SAOUHSC_00878 (Type II NADH:quinone oxidoreductase), Staphylococcus aureus [Q2FZV7]

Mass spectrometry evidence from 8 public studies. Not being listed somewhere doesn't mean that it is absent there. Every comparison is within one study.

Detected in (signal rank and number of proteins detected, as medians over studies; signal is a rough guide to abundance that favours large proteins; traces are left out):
- cultured cells | #94 of 1500 (8 studies, middle half 62 to 110)

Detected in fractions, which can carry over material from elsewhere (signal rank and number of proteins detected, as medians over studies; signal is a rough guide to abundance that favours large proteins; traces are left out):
- cultured cells, culture medium | #130 of 590 (1 study)
- cultured cells, cell surface | #160 of 750 (1 study)